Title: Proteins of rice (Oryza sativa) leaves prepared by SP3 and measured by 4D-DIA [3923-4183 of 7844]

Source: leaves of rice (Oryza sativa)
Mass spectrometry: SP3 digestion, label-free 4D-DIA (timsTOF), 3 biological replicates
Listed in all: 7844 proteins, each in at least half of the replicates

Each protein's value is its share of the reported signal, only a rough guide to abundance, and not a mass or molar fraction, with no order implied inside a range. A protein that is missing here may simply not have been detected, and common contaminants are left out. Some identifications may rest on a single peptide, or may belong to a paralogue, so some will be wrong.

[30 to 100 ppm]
ABCG25 ABC transporter G family member 25 [B9G5Y5]
ADK-A Adenylate kinase 3 [Q08479]
AOX1B/AOX1C Ubiquinol oxidase 1b, mitochondrial [O82766]
ARD1 Acireductone dioxygenase 1 [A1L4T4]
ATG8A Autophagy-related protein 8A [Q69RC4]
B1077E10.18-1 Phosphoglycolate phosphatase [A0A0P0XJ25]
BGLU22 Beta-glucosidase 22 [Q60DX8]
BGLU5 Beta-glucosidase 5 [Q5JK35]
BIO3-BIO1 Bifunctional dethiobiotin synthetase/7,8-diamino-pelargonic acid aminotransferase, mitochondrial [Q6ZKV8]
CDT5 Protein CADMIUM TOLERANCE 5 [B9FMS2]
CGT UDP-glycosyltransferase CGT [Q5VMI0]
CHLH Magnesium-chelatase subunit ChlH, chloroplastic [Q10M50]
CIN7 Beta-fructofuranosidase, insoluble isoenzyme 7 [Q0J360]
CIPK23 CBL-interacting protein kinase 23 [Q6ZLP5]
CPK5 Calcium-dependent protein kinase 5 [Q0DYK7]
CSLH1 Cellulose synthase-like protein H1 [Q339N5]
CYL3 Cyclase-like protein 3 [Q0J6H8]
EXPB8 Expansin-B8 [Q10T32]
FCA Flowering time control protein FCA [Q6K271]
GINT1 Glucosamine inositolphosphorylceramide transferase 1 [Q53WK1]
GRXC8 Glutaredoxin-C8 [Q0DAE4]
HATB Probable histone acetyltransferase type B catalytic subunit [Q6ES10]
ILL9 IAA-amino acid hydrolase ILR1-like 9 [Q8H3C7]
IRL7 Plant intracellular Ras-group-related LRR protein 7 [B9F655]
ISPD 2-C-methyl-D-erythritol 4-phosphate cytidylyltransferase, chloroplastic [Q5N8G1]
LFR Armadillo repeat-containing protein LFR [Q6YTW6]
LOC_Os03g49420 HEAT repeat family protein, expressed [Q10EF5]
LOC_Os10g11110 Expressed protein [A0A5S6RDQ4]
LOC_Os11g04220 HEAT repeat family protein, expressed [Q2RAU4]
LOC_Os11g07680 Dirigent protein [Q0IU81]
LOC_Os11g24570 Expressed protein [Q2R5L6]
LOC_Os11g47320 Expressed protein [Q2QZ88]
LOC_Os12g15060 Retrotransposon protein, putative, unclassified [Q2QUU5]
MGD1 Probable monogalactosyldiacylglycerol synthase 1, chloroplastic [Q69QJ7]
ML2 Protein MEI2-like 2 [Q6ZI17]
MOCS3 Adenylyltransferase and sulfurtransferase MOCS3 [B9F0B4]
MOR1 Protein MOR1 [Q5N749]
nad1 NADH-ubiquinone oxidoreductase chain 1 [Q8HCR7]
NAS3 Nicotianamine synthase 3 [Q0D3F2]
NMCP1B Nuclear matrix constituent protein 1b [Q0JJ05]
OJ1008_E09.124 Os07g0541900 protein [B9FXR1]
OJ1111_B11.20 Protein kinase domain-containing protein [A0A8J8Y838]
OJ1125_C01.14-1 Os08g0554000 protein [Q69VM6]
OJ1226_A12.16 Ethylene-inducible CTR1-like protein kinase [A0A0P0WZF7]
OJ1300_E01.16 P450 [A0A0P0XAR6]
OJ1458_B07.103 Adapter protein ATH-55 [A0A0P0X9Y1]
OJ1641_C04.126 Os07g0167200 protein [A0A0P0X355]
OJ1725_H08.13 Geranylgeranyl diphosphate synthase [A0A0P0VMU3]
OJ1753_E03.106 adenine phosphoribosyltransferase [A0A0P0X5W7]
OJ991214_12.17 OJ991214_12.17 protein [A3ATR5]
Os01g0109700 Os01g0109700 protein [A0A0P0UX41]
Os01g0143800 Os01g0143800 protein [A0A0P0UYL6]
Os01g0190000 Os01g0190000 protein [A0A0P0UZ39]
Os01g0209000 Mannosyltransferase [A0A0P0UZP0]
Os01g0239100 DnaJ-like protein [A0A8J8YC84]
Os01g0259600 Os01g0259600 protein [A0A0P0V1F4]
Os01g0270300 Peroxidase [Q7F8H7]
Os01g0271500 NEDD8-activating enzyme E1 catalytic subunit [A0A0P0V127]
Os01g0312500 Pectinesterase [B7EYP6]
Os01g0347600 Os01g0347600 protein [A0A0N7KCX2]
Os01g0543100 Peroxidase [A0A0P0V3Z3]
Os01g0600200 Serine/threonine-protein phosphatase 2A 55 kDa regulatory subunit B [A0A0P0V4X3]
Os01g0638600 Glycosyltransferase [A0A0P0V5N3]
Os01g0641000 Os01g0641000 protein [A0A0P0V5S6]
Os01g0642900 Os01g0642900 protein [A0A0P0V5X6]
Os01g0730300 Trehalose 6-phosphate phosphatase [A0A0P0V7R6]
Os01g0739700 Elicitor inducible beta-1,3-glucanase NtEIG-E76 [A0A9K3Y808]
Os01g0816600 Os01g0816600 protein [A2ZYZ2]
Os01g0821700 Non-green plastid inner envelope membrane protein [A0A0P0V9X2]
Os01g0853800 C2 domain-containing protein-like [A0A8J8XK45]
Os01g0881500 Chitin-inducible gibberellin-responsive protein [A0A8J8YHI2]
Os01g0899000 Os01g0899000 protein [A0A8J8Y7L5]
Os01g0913000 Thioredoxin F, chloroplastic [Q8S091]
Os01g0958500 Os01g0958500 protein [A0A0P0VD30]
Os01g0971500 Cytochrome b5 [A0A0P0VDH8]
Os02g0110400 Os02g0110400 protein [B9F1S2]
Os02g0121000 glutamate--tRNA ligase [B9F261]
Os02g0194200 Zinc finger CCCH domain-containing protein 14 [Q7F8R0]
Os02g0204000 Os02g0204000 protein [Q0E2Y3]
Os02g0219400 GPI-anchor transamidase [A0A0N7KEY2]
Os02g0247200 T-complex protein 1 subunit gamma [A0A0P0VH36]
Os02g0312700 Os02g0312700 protein [A0A0P0VI54]
Os02g0554100 Os02g0554100 protein [A0A0P0VKA8]
Os02g0556400 Os02g0556400 protein [B7F8R5]
Os02g0610400 Os02g0610400 protein [A3A8Y7]
Os02g0612800 Os02g0612800 protein [A0A0P0VLP8]
Os02g0654100 Enoyl-CoA hydratase [B9F1F2]
Os02g0677700 Zinc finger CCCH domain-containing protein 17 [Q0DYP5]
Os02g0741500 Os02g0741500 protein [Q6Z7R9]
Os02g0752000 Os02g0752000 protein [A3ABF1]
Os02g0755600 Glycosyltransferase [B9F325]
Os02g0777100 DENN (AEX-3) domain-containing protein-like [A0A0P0VQ58]
Os02g0816100 Os02g0816100 protein [A0A0P0VRF1]
Os03g0172850 Os03g0172850 protein [A0A0P0VTN6]
Os03g0194600 Os03g0194600 protein [A0A0P0VU65]
Os03g0225500 Os03g0225500 protein [A0A8J8XCR4]
Os03g0323800 Os03g0323800 protein [A0A8J8YAS4]
Os03g0429000 Cysteine proteinase inhibitor 8 [Q10J94]
Os03g0699700 Linoleate 9S-lipoxygenase 1 [Q76I22]
Os03g0786900 Os03g0786900 protein [B9F6D0]
Os03g0815900 Transcription elongation factor [A3AP07]
Os03g0851700 Os03g0851700 protein [Q0DLQ7]
Os03g30930 UDP-N-acetylglucosamine transferase subunit ALG14 [B9F936]
Os04g0118900 OSJNBa0020P07.8 protein [B9FD42]
Os04g0165400 OSJNBa0019G23.6 protein [A0A0P0W6N3]
Os04g0303900 Os04g0303900 protein [A0A0P0W8N1]
Os04g0379300 OSJNBa0083D01.21 protein [A0A0P0W9H0]
Os04g0459000 Os04g0459000 protein [A0A0P0WBD9]
Os04g0485100 Serine/threonine protein phosphatase 2A regulatory subunit [Q7FAG9]
Os04g0501600 Os04g0501600 protein [A0A0P0WCF3]
Os04g0545600 Os04g0545600 protein [A0A0P0WCZ3]
Os04g0551200 Malate dehydrogenase [B9FGG9]
Os04g0589600 Alpha-1,3/1,6-mannosyltransferase ALG2 [A3AWW3]
Os04g0591000 OSJNBa0086O06.22 protein [Q0JAL3]
Os04g0592400 OSJNBa0009P12.17 protein [A0A0P0WEE6]
Os04g0608100 Os04g0608100 protein [A0A0P0WEH9]
Os04g0665700 Zinc finger CCCH domain-containing protein 31 [Q7XPK1]
Os05g0114000 inorganic diphosphatase [B9FM50]
Os05g0115800 Os05g0115800 protein [B9FM54]
Os05g0144800 DNA 5'-3' helicase [B9FME3]
Os05g0160100 Os05g0160100 protein [B9FHN7]
Os05g0169000 Thioredoxin H4-2 [Q0DKF1]
Os05g0171200 Os05g0171200 protein [A0A0N7KK82]
Os05g0179950 Glycosyltransferase [A0A0N7KK90]
Os05g0279400 RING-type E3 ubiquitin transferase [A0A0P0WK46]
Os05g0357800 Os05g0357800 protein [Q0DIW0]
Os05g0373300 Os05g0373300 protein [A0A0P0WLH0]
Os05g0457700 Os05g0457700 protein [A0A0P0WNB9]
Os05g0587100 Probable protein phosphatase 2C 52 [Q6L5C4]
Os05g0589600 Os05g0589600 protein [A0A0P0WRL1]
Os05g0592500 Os05g0592500 protein [B9FLW9]
Os06g0109600 UMP-CMP kinase 1 [Q5VRN0]
Os06g0128200 LIMR family protein Os06g0128200 [Q658I5]
Os06g0130500 Peptidyl-prolyl cis-trans isomerase [Q0DEW9]
Os06g0156900 Hexosyltransferase [A3B8J6]
Os06g0170500 Zinc finger CCCH domain-containing protein 40 [Q5SNN4]
Os06g0236900 tRNA (guanine-N(7)-)-methyltransferase [Q67V78]
Os06g0306600 Esterase [A0A0P0WW18]
Os06g0352200 Os06g0352200 protein [A0A0N7KM30]
Os06g0526600 DEAD-box ATP-dependent RNA helicase 31 [Q0DBU5]
Os06g0592400 Os06g0592400 protein [Q69XE0]
Os06g0618100 Zinc finger CCCH domain-containing protein 44 [Q69XQ3]
Os06g0634300 Os06g0634300 protein [B7EII4]
Os07g0102300 Os07g0102300 protein [A0A0P0X1Z7]
Os07g0172500 DNA-directed RNA polymerase II 13.6K chain [Q0D8B1]
Os07g0468100 Glutathione S-transferase [A3BJK2]
Os07g0475000 Os07g0475000 protein [A3BJN7]
Os07g0477500 Os07g0477500 protein [A0A0P0X619]
Os07g0503500 Glycosyltransferase [A0A0P0X6C9]
Os07g0539900 Os07g0539900 protein [A0A0P0X724]
Os07g0585100 Os07g0585100 protein [A0A0N7KNR8]
Os07g0604000 Probable 6-phosphogluconolactonase 2 [Q6Z4H0]
Os07g0663600 Os07g0663600 protein [A0A0P0XA40]
Os07g0668200 Os07g0668200 protein [A0A0N7KP11]
Os08g0111300 AER [A3BNZ4]
Os08g0231400 Germin-like protein 8-12 [Q6ZCR3]
Os08g0305300 Os08g0305300 protein [A0A0P0XE96]
Os08g0338700 GrpE protein homolog [B9G0F2]
Os08g0562500 AER [A0A0P0XIY9]
Os09g0279400 Os09g0279400 protein [Q0J2Z2]
Os09g0401200 TPR repeat-containing thioredoxin TDX [Q6ES52]
Os09g0438400 ethanolamine kinase [B9G3U1]
Os09g0460400 Os09g0460400 protein [A3BJL8]
Os09g0462300 Os09g0462300 protein [A3BZM6]
Os09g0474300 Os09g0474300 protein [A0A0P0XN51]
Os09g0482720 Os09g0482720 protein [A0A0P0XN92]
Os09g0502200 Os09g0502200 protein [B9G4F0]
Os09g0516300 Os09g0516300 protein [A0A0N7KR41]
Os09g0539800 Os09g0539800 protein [A3C125]
Os09g0541600 Os09g0541600 protein [Q0IZY6]
Os09g0567000 Os09g0567000 protein [A0A0P0XR25]
Os10g0132300 Os10g0132300 protein [Q0IZ46]
Os10g0346200 Os10g0346200 protein [B9G868]
Os10g0415800 Acylamino-acid-releasing enzyme 2 [Q338C0]
Os10g0491000 Basic secretory protein [A3C602]
Os10g0497800 Os10g0497800 protein [Q0IWN9]
Os10g0558900 Os10g0558900 protein [A0A0P0XX70]
Os11g0153800 40S ribosomal protein S25 [A0A5S6RA05]
Os11g0215100 Dirigent protein [Q0ITU8]
Os11g0544100 Os11g0544100 protein [Q0ISA2]
Os11g0614400 Patatin [A0A8J8YHW1]
Os12g0149900 Os12g0149900 protein [A0A8J8XW20]
Os12g0172500 Os12g0172500 protein [A0A8J8XWK0]
Os12g0225200 Os12g0225200 protein [Q0IPC0]
Os12g0500700 Os12g0500700 protein [A0A8J8Y734]
Os12g0615500 Os12g0615500 protein [A0A0P0YCR2]
OSJNBa0017E08.10 Pre-mRNA splicing factor [A0A5S6R9Z8]
OSJNBa0027H06.1 OSJNBa0027H06.1 protein [Q7XR98]
OSJNBa0047E24.28 Protein-lysine N-methyltransferase Os03g0749900 [A0A0P0W371]
OSJNBa0057L21.3 Chloroplast chaperonin [A0A5S6RBR1]
OSJNBa0071M09.10 Tropinone reductase, putative, expressed [A0A0P0VVX0]
OSJNBa0091P11.6 Os03g0170300 protein [A0A0P0VTM9]
OSJNBb0004G23.3 OSJNBa0094O15.17 protein [A3AQ47]
OSJNBb0015B15.28 CN hydrolase domain-containing protein [Q69NN4]
OsJ_01243 Cysteine proteinase inhibitor [B9EV54]
OsJ_02570 N-acetyltransferase domain-containing protein [A0A8J8Y2Q5]
OsJ_04157 Uncharacterized protein [A2ZZT6]
OsJ_05178 ARC6 IMS domain-containing protein [A0A8J8XRS8]
OsJ_06342 mRNA decay factor PAT1 domain-containing protein [A3A5T3]
OsJ_08588 Myosin heavy chain [B9F3J0]
OsJ_09060 Cell number regulator 6 [A0A8J8XDY4]
OsJ_10415 Arogenate dehydratase [B9F7Q4]
OsJ_10567 Uncharacterized protein [A0A8J8Y5N3]
OsJ_11927 UBA domain-containing protein [A0A9K3Y858]
OsJ_12441 Uncharacterized protein [B9FBC1]
OsJ_12761 Protein kinase domain-containing protein [B9F5Y1]
OsJ_13314 Glycosyltransferase [A3APL1]
OsJ_13415 Arf-GAP domain-containing protein [A3APW0]
OsJ_14693 Uncharacterized protein [A0A8J8XUG7]
OsJ_15283 OSJNBa0076N16.9 protein [B9FFV3]
OsJ_16326 MICOS complex subunit MIC60 [A3AXT8]
OsJ_16811 Uncharacterized protein [B9FM11]
OsJ_16920 Uncharacterized protein [B9FGI8]
OsJ_18944 Protein kinase domain-containing protein [B9FJS7]
OsJ_19009 FAD-binding FR-type domain-containing protein [B9FKV6]
OsJ_19328 Starch synthase, chloroplastic/amyloplastic [B9FLA7]
OsJ_19754 SHSP domain-containing protein [B9FJ03]
OsJ_19833 CobQ/CobB/MinD/ParA nucleotide binding domain-containing protein [A3B7L0]
OsJ_20118 DUF1995 domain-containing protein [B9FRH0]
OsJ_22013 Guanine nucleotide-exchange protein GEP2 [Q69XU9]
OsJ_24074 Uncharacterized protein [B9FX03]
OsJ_26086 DNA-directed RNA polymerase subunit [B9FZ53]
OsJ_26392 non-specific serine/threonine protein kinase [B9FZK3]
OsJ_26651 Fiber protein Fb34 [A3BRA1]
OsJ_26704 Uncharacterized protein [B9G011]
OsJ_26705 WRKY domain-containing protein [B9G012]
OsJ_27510 Uncharacterized protein [A3BTN1]
OsJ_27829 Peroxin-5 [B9G1N0]
OsJ_28543 HECT-type E3 ubiquitin transferase [B9G2D0]
OsJ_28853 Nudix hydrolase domain-containing protein [B9G2V5]
OsJ_30270 Nudix hydrolase domain-containing protein [B9G4Z1]
OsJ_30372 Sterol C-14 reductase [A0A8J8YLC0]
OsJ_30377 Arogenate dehydratase [A3C1L2]
OsJ_31773 RRM domain-containing protein [B9G629]
OsJ_32106 Monocopper oxidase-like protein SKU5 [B9G6J6]
OsJ_32110 Tubulin-specific chaperone D C-terminal domain-containing protein [B9G6K0]
OsJ_35450 Dehydrogenase E1 component domain-containing protein [B9GC70]
OsJ_36925 Mur ligase central domain-containing protein [A0A8J8YC80]
P0009H10.17-1 NADH:ubiquinone reductase (non-electrogenic) [A0A0P0X091]
P0488D02.22-1 Fiber annexin [B9G3Y7]
P0493C11.37 S-adenosyl-L-methionine Mg-protoporphyrin IX methyltransferase [A0A5S6R906]
P0504D03.30-2 Trafficking protein particle complex subunit [A0A9K3Y7E4]
P0543C11.17-1 TOG domain-containing protein [A0A0P0VI37]
P0556B08.19-2 VWFA domain-containing protein [A0A0P0WYT5]
P0571D04.124 EBNA1-binding protein homolog Ebp2p [A3BJP0]
P0605D08.22-1 Hydrolase, alpha/beta fold protein-like [A3A7L7]
P0666G10.134 RBR-type E3 ubiquitin transferase [B9G214]
P0701E03.34 Protein TIC 22, chloroplastic [Q69YD5]
PAS2B/PAS2A Very-long-chain (3R)-3-hydroxyacyl-CoA dehydratase PASTICCINO 2B [Q5ZEJ0]
PDIL5-3 Protein disulfide isomerase-like 5-3 [Q0E0I1]
PHT1-8 Probable inorganic phosphate transporter 1-8 [Q8H6G8]
RAC6 Rac-like GTP-binding protein 6 [Q6ZHA3]
RAPTOR2 Regulatory-associated protein of TOR 2 [Q0IQN5]
SPPL2 Signal peptide peptidase-like 2 [Q53P98]
TFIIB Transcription initiation factor IIB [Q8W0W3]
TIC62 Protein TIC 62, chloroplastic [Q10A77]
TIP4-3 Probable aquaporin TIP4-3 [Q9LWR2]
TPC1 Two pore calcium channel protein 1 [Q5QM84]
TYW1 S-adenosyl-L-methionine-dependent tRNA 4-demethylwyosine synthase [Q8H8N3]
XOAT4/XOAT3 Xylan O-acetyltransferase 4 [A0A0P0XXR9]
ZB8 Phenylalanine ammonia-lyase [Q0DZE0]